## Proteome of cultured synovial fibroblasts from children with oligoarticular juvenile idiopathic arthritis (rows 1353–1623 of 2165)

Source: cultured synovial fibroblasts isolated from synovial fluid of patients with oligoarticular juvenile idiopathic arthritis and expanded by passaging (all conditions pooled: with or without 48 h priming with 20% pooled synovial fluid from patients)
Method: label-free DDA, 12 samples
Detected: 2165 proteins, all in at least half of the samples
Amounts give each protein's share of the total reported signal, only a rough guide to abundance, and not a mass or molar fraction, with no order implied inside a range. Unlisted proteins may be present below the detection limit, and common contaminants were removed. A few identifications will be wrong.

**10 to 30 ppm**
ABCF1
ACBD3
ACTR2
ACYP1
ADAM17
ADAR
ADRM1
AFAP1
AIP
ALDH7A1
ALDH9A1
AP3S1
API5
ARF3
ARFGAP1
ARHGAP17
ARHGEF2
ARL2BP
ARPC1B
ARPP19
ASF1A
ATIC
ATP5MF
ATP5MG
ATP6V1B2
BABAM1
BAIAP2
BCL7B
BOD1L1
C1orf50
C2orf49
C9orf40
CAB39
CAPZA2
CASP3
CCDC90B
CCT6A
CD58
CD74
CDC42EP4
CEP43
CFDP1
CHCHD4
CLCC1
CLNS1A
COA4
COMMD6
COMT
COPA
COPZ1
CP
CPNE1
CREB1
CRYBG1
CS
CSF1
CTBP2
CTSA
CUSTOS
CYBB
DAP
DCTN1
DCTN6
DDB1
DDOST
DEFA1
DIAPH1
DLAT
DNAJB1
DNAJB4
DNAJC7
DPM3
DUSP3
EBNA1BP2
ECE1
ECM1
EGFR
EHD4
EIF2A
EIF4A1
EIF4G2
EIF6
ELAVL1
EMC10
ERCC6
ERRFI1
ETFA
ETHE1
FAF2
FAM120A
FAP
FCER1G
FGD4
FGL2
FHL1
FOSL1
GABARAPL2
GDI1
GIGYF2
GIPC1
GNPNAT1
GOLM2
GOT2
GPC6
GSTK1
GTF2F1
GUK1
H1-3
HABP4
HADH
HADHA
HADHB
HARS1
HGS
HLA-B
HLA-C
HNRNPH2
HNRNPUL2
HP1BP3
HSPB8
HSPG2
HSPH1
HTATSF1
ICAM1
IDH1
IGBP1
IGF2R
IGFBP5
IGFBP6
IGLL5
INA
IRGQ
IWS1
JCHAIN
KCTD12
KNSTRN
LACTB2
LEMD2
LIN7B
LMAN1
LNPK
LRPPRC
LRRN4CL
LSM1
LSM4
LUC7L3
LZTFL1
MARS1
MBD2
MCEMP1
MECP2
MFF
MPZL1
MRPL50
MTHFD1
MYL6B
MZT2B
NAXD
NCSTN
NDUFS1
NHLRC2
NNT
NQO1
NSRP1
NUDCD2
NUP214
NUP50
NUP62
OLA1
OPA1
ORM2
P4HA2
PACSIN3
PAM16
PAXX
PBXIP1
PCK2
PCYOX1
PDCD6
PDIA5
PGM3
PHACTR2
PHPT1
PML
PMM2
PNISR
POLR2I
POSTN
PPA2
PPIC
PPIG
PPP4C
PTGR1
PTPN12
PTPRC
PTX3
PURB
PYURF
RAB2A
RACK1
RANBP3
RBM17
RBPMS
RIDA
RPA3
RPAP3
RPL10
RPL14
RPL24
RPL36A
RPL9
RPRD1B
RPS15A
RPS9
RRAS
RTCB
RTN3
SAP30BP
SDC2
SDHB
SEC13
SEC24D
SEC61A1
SEPTIN8
SERPINE1
SF3A3
SLIRP
SNRPG
SNX15
SNX9
SSR4
STAM2
STIM1
STING1
STOML2
STX2
SUCLG2
SUGT1
SYNPO
TBC1D10B
TES
TEX264
TFRC
TGFBI
TLN2
TMA16
TMEM230
TNXB
TOMM22
TOX4
TPP1
TPX2
TRAFD1
TRIP11
TSR2
TSSC4
TYMP
UBE2D3
UBE2H
UBE2I
UBE2L6
UBL7
UGGT1
UQCRC1
USO1
VPS28
WASH2P
WASL
WDR44
WWTR1
YKT6